COPZ2, Coatomer subunit zeta-2 in Homo sapiens

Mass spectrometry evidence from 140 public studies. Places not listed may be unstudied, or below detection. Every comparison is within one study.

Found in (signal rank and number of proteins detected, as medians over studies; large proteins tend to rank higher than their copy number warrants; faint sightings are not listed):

* articular chondrocytes [rank 950 of 7200 (1 study)]
* foreskin fibroblasts [rank 1100 of 7200 (1 study)]
* synovial fibroblasts [rank 1100 of 6000 (1 study)]
* bone marrow mesenchymal stromal cells [rank 1100 of 4800 (2 studies, 1100 to 1200)]
* cartilage chondrocytes [rank 920 of 3100 (1 study)]
* BJ-5ta cells [rank 1400 of 6400 (1 study)]
* mesenchymal stem cells [rank 1100 of 3300 (3 studies, 1000 to 2100)]
* skin fibroblasts [rank 1200 of 4100 (8 studies, middle half 990 to 1700)]
* gingival fibroblasts (Homo sapiens with Human alphaherpesvirus 1) [rank 1500 of 5200 (1 study)]
* skeletal muscle myotubes [rank 1200 of 3400 (2 studies, 840 to 1600)]
* dermal fibroblasts [rank 1700 of 5700 (9 studies, middle half 1300 to 2700)]
* osteoblasts [rank 1900 of 7100 (1 study)]
* aortic valve [rank 1400 of 3800 (1 study)]
* coronary artery smooth muscle cells [rank 1500 of 3600 (2 studies, 1400 to 1600)]
* meibomian gland carcinoma cells [rank 1500 of 3800 (1 study)]
* interventricular septum [rank 1900 of 5400 (1 study)]
* choroid plexus organoids [rank 2100 of 6300 (1 study)]
* cultured adipocytes [rank 2100 of 6000 (1 study)]
* bone marrow stromal cells [rank 1500 of 2800 (2 studies, 750 to 2200)]
* meningioma [rank 1300 of 2100 (1 study)]
* cancer-associated fibroblasts [rank 2400 of 6700 (2 studies, 1900 to 2800)]
* myoblasts [rank 1700 of 3400 (1 study)]
* bone marrow mesenchymal progenitor cells [rank 1700 of 3500 (1 study)]
* valve interstitial cells [rank 2600 of 7600 (1 study)]
* myoblasts (Homo sapiens with Zika virus) [rank 1800 of 3300 (1 study)]
* hepatocytes [rank 2200 of 4500 (1 study)]
* bone marrow mesenchymal stem cells [rank 2500 of 5500 (2 studies, 1900 to 3000)]
* bone marrow stromal stem cells [rank 2000 of 3700 (1 study)]
* A-498 cells [rank 2900 of 7400 (1 study)]
* pleura [rank 2500 of 5500 (1 study)]
* fibroblasts (Homo sapiens with Murine respirovirus) [rank 2900 of 7300 (1 study)]
* fibroblasts [rank 2800 of 6800 (5 studies, 1100 to 5200)]
* femoral artery [rank 2100 of 3600 (1 study)]
* synovial membrane [rank 2900 of 7000 (1 study)]
* brown adipocytes [rank 2100 of 3100 (1 study)]
* midbrain organoids [rank 3000 of 6300 (1 study)]
* Tig120 fibroblasts [rank 2300 of 3500 (1 study)]
* HFFF-TERT fibroblasts (Homo sapiens with human cytomegalovirus) [rank 3400 of 7300 (1 study)]
* cardiac fibroblasts [rank 2500 of 3900 (1 study)]
* skin [rank 2900 of 5400 (1 study)]
* primary hepatocytes [rank 2900 of 5400 (2 studies, 2700 to 3100)]
* skeletal muscle [rank 2700 of 4400 (2 studies, 2300 to 3000)]
* dental pulp stem cells [rank 2700 of 4400 (1 study)]
* HFFF-TERT fibroblasts (Homo sapiens with Human betaherpesvirus 5) [rank 3400 of 7000 (2 studies, 3200 to 3600)]
* MRC-5 cells [rank 2800 of 4700 (2 studies, 2300 to 3300)]
* pancreatic tumor [rank 3700 of 8200 (2 studies, 2500 to 4900)]
* MRC-5 cells (Homo sapiens with Simian adenovirus Y25 with Severe acute respiratory syndrome coronavirus 2) [rank 3200 of 5900 (1 study)]
* mesangial cells [rank 3500 of 6800 (1 study)]
* HFFF2 cells [rank 3500 of 6700 (1 study)]
* HFF-1 cells [rank 3100 of 5400 (3 studies, 1200 to 3300)]
* heart [rank 2800 of 4200 (1 study)]
* LX-2 cells [rank 3700 of 7300 (2 studies, 3000 to 4300)]
* fibroblasts (Homo sapiens with human cytomegalovirus) [rank 3500 of 6600 (1 study)]
* IMR-90 cells [rank 3700 of 7500 (1 study)]
* transplanted colon organoids [rank 3500 of 6700 (1 study)]
* colon organoids [rank 3700 of 7500 (1 study)]
* TIG-3 cells [rank 3600 of 6700 (1 study)]
* liver spheroids [rank 3400 of 5900 (1 study)]
* skin organoid epidermis [rank 3700 of 7100 (1 study)]
* myotubes [rank 3100 of 4800 (1 study)]
* U2OS cells [rank 4300 of 9300 (2 studies, 2700 to 5900)]
* hepatic stellate cells [rank 3600 of 6400 (1 study)]
* HFF-1 cells (Homo sapiens with Human betaherpesvirus 5) [rank 3300 of 5100 (1 study)]
* liver endothelial cells [rank 4400 of 8400 (1 study)]
* breast [rank 3900 of 6600 (2 studies, 3800 to 3900)]
* Hs 578T cells [rank 3600 of 5800 (1 study)]
* retinal pigment epithelium [rank 4100 of 7100 (1 study)]
* SH-SY5Y cells [rank 4400 of 8400 (1 study)]
* iPSC-derived cardiomyocytes [rank 4100 of 6500 (1 study)]
* lentoid bodies [rank 4800 of 8700 (1 study)]
* liver [rank 4000 of 6100 (5 studies, 2400 to 4600)]
* HaCaT cells [rank 5000 of 9000 (2 studies, 4400 to 5600)]
* HT-1080 cells [rank 4300 of 6600 (2 studies, 3300 to 5400)]
* U-87 MG cells [rank 4600 of 7400 (3 studies, 1600 to 5900)]
* pericytes [rank 4400 of 6500 (1 study)]
* kidney tubular epithelial cells [rank 5300 of 9200 (1 study)]
* ovarian tumor [rank 5000 of 8100 (2 studies, 4900 to 5100)]
* head and neck squamous cell carcinoma tumor [rank 5300 of 9200 (1 study)]
* SW480 cells [rank 5200 of 8500 (1 study)]
* fibroblasts (Homo sapiens with Human betaherpesvirus 5) [rank 4700 of 6900 (1 study)]
* cardiac endothelial cells [rank 5200 of 8400 (1 study)]
* 1BR3-hTERT cells [rank 4900 of 7400 (1 study)]
* glioma stem cells [rank 4800 of 7000 (1 study)]
* cholangiocytes [rank 5000 of 7500 (1 study)]
* blood outgrowth endothelial cells [rank 5300 of 8300 (1 study)]
* colorectal tumor [rank 5800 of 10000 (1 study)]
* melanoma cells [rank 5100 of 7400 (1 study)]
* HMC3 cells [rank 5600 of 8200 (1 study)]
* ARPE-19 cells [rank 5600 of 8300 (1 study)]
* kidney endothelial cells [rank 5800 of 8500 (1 study)]
* SK-MEL-28 cells [rank 6700 of 11000 (1 study)]

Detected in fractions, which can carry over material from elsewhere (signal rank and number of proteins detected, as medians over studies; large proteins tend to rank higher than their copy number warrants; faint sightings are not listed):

* engineered vascular tissue, soluble extract [rank 1700 of 8100 (1 study)]
* engineered vascular tissue, ECM-enriched extract (guanidine) [rank 1700 of 7800 (1 study)]

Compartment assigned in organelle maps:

* cytosol, including cytoskeleton [HCC827 cells]
* cytosol [SGBS adipocytes]

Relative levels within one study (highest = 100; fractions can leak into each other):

* thyroid cancer cells 100, pleura cancer cell lines 90, autonomic ganglia cancer cell lines 79, central nervous system cancer cell lines 64, down to soft tissue cancer cell lines 10
* HCC1569 cells 100, HCC70 cells 68, HCC1937 cells 44, BT-549 cells 32, down to SK-BR-3 cells 18
* HCC38 cells 100, HCC1143 cells 92, HCC1419 cells 92, T47D cells 65, down to SUM149PT cells 26
* HCC1937 cells 100, MDA-MB-231 cells 55, BT-549 cells 38, HCC2157 cells 28, down to SUM185PE cells 25
* foreskin fibroblasts 100, induced pluripotent stem cells 8, embryoid bodies 7
* foreskin fibroblasts 100, embryonic stem cells 13, embryoid bodies 12
* foreskin fibroblasts 100, embryoid bodies 16, embryonic stem cells 14
* SNU-387 cells 100, SNU-182 cells 18, PH5CH hepatocytes 2
* SNU-387 cells 100, SNU-182 cells 18, PH5CH cells 2, PH5CH-LTm cells 1

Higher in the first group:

* human ASC/TERT1 adipose-derived mesenchymal stem cells carrying a control shRNA vector | osteogenic induction for 14 days vs growth medium (day 0), control shRNA cells | 1.6x (n=3)
* NP-40-insoluble fraction of human IMR90 lung fibroblasts | replicative senescent vs proliferative | 1.8x (n=4)
* NP-40-insoluble fraction of human IMR90 lung fibroblasts | replicative senescent vs proliferative, both ATP-supplemented | 1.7x (n=4)
* proliferative early-passage human IMR90 lung fibroblasts | Inflachromene (5 days) vs untreated | 1.6x (n=3)
* proliferative early-passage human IMR90 lung fibroblasts | serum starvation (0.01% FBS, 1 day) vs complete medium | 1.9x (n=3)
* human IMR90 lung fibroblasts | replicative senescence vs proliferative, both treated with 8 uM Bortezomib for 4 h | 1.5x (n=4)
* human induced pluripotent stem cells differentiated into keratinocytes in culture | day 17 of differentiation vs day 0 | quantified only in Day 17 (n=5)
* human induced pluripotent stem cells differentiated into keratinocytes in culture | passage 0 vs day 17 of differentiation | 3.1x (n=5)
* lung tissue of non-small cell lung cancer patients | lung tumor vs normal tumor-adjacent tissue | 1.8x (n=25)
* primary human myotubes differentiated in culture from skeletal muscle myoblasts in serum-free medium | IGF1 supplementation vs none, day 7 of differentiation | 1.6x (n=4)
* primary human myotubes differentiated in culture from skeletal muscle myoblasts in serum-free medium | IGF1 supplementation vs none, day 8 of differentiation | 2.1x (n=4)
* primary human myotubes differentiated in culture from skeletal muscle myoblasts in serum-free medium | IGF1 supplementation vs none, day 10 of differentiation | 1.7x (n=4)
* primary human myotubes differentiated in culture from skeletal muscle myoblasts in serum-free medium | day 10 vs day 1 of differentiation, with IGF1 | 1.8x (n=4)
* human RPE1 cells arrested in G1 with palbociclib | palbociclib 6 days vs 2 days | 1.8x (n=3)
* in vitro differentiated human SGBS adipocytes | 10 µM TBBPA vs DMSO (8 days) | 1.5x (n=4)
* human SU-DHL-6 diffuse large B cell lymphoma cells | EZH2 inhibitor vs DMSO | 1.8x (n=4)
* human SU-DHL-6 diffuse large B cell lymphoma cells | DOT1L inhibitor plus EZH2 inhibitor vs DMSO | 1.9x (n=4)

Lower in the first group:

* primary human brain astrocytes cultured from healthy cortical tissue | HIV-1 and SARS-CoV-2 co-infection vs mock | 1.7x (n=3)
* human bone marrow-derived mesenchymal stromal cells expanded in culture | adipogenic differentiation (14 days) vs undifferentiated | 1.8x (n=5)
* differentiated epithelial cells of human colon organoids grown in vitro vs stem cells of human colon organoids grown in vitro | differentiated cells vs stem cells | 2.8x (n=3)
* adipocytes differentiated in culture from stromal vascular fraction cells of human subcutaneous adipose tissue | rosiglitazone vs solvent control | 2.2x (n=7)
* human HFF-1 foreskin fibroblasts | HCMV infection (72 h) vs mock, in wild-type cells | 2x (n=4)
* human HFF-1 foreskin fibroblasts | HCMV infection (72 h) vs mock, in ZAP knockout cells | 1.6x (n=4)
* human HMC3 microglial cells | narciclasine (24 h) vs DMSO | 1.9x (n=3)
* human HMC3 microglial cells | Torin2 (24 h) vs DMSO | 2.7x (n=3)
* human induced pluripotent stem cells 201B7 vs human dermal fibroblasts HDF1388 in culture | iPSC 201B7 vs parental dermal fibroblasts | quantified only in Fibroblasts (n=3)
* immortalized human KM155C25 skeletal muscle satellite cells | differentiation day 2 (48 h) vs proliferating myoblasts (day -1) | 1.3x (n=3)
* immortalized human KM155C25 skeletal muscle satellite cells | differentiation day 3 (72 h) vs proliferating myoblasts (day -1) | 1.3x (n=3)
* immortalized human KM155C25 skeletal muscle satellite cells | differentiation day 4 (96 h) vs proliferating myoblasts (day -1) | 1.3x (n=3)
* cytosolic fraction of human MB135 myoblasts with inducible PABPN1 Ala16 | doxycycline-induced expanded PABPN1 (Ala16) vs vehicle | 2.5x (n=3)
* human UM-Chor1 chordoma cells expressing Cas9 | TBXT-inhibiting DARPin D4 vs control DARPin E3_5, both with non-targeting sgRNA | 2.1x (n=3)
* human UM-Chor1 chordoma cells expressing Cas9 | TBXT-inhibiting DARPin D4 vs control DARPin E3_5, both with IGFBP3 knockout | 2x (n=3)

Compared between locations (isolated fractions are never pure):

* Homo sapiens | cancer-associated fibroblasts vs cancer cell lines | 12x higher (n=3)
* Homo sapiens | fibroblasts vs iPSCs | 12x higher (n=3)
* Homo sapiens | foreskin fibroblasts vs H9 embryonic stem cells | 7.4x higher (n=3)
* Homo sapiens | foreskin fibroblasts vs HS980 embryonic stem cells | 6.8x higher (n=3)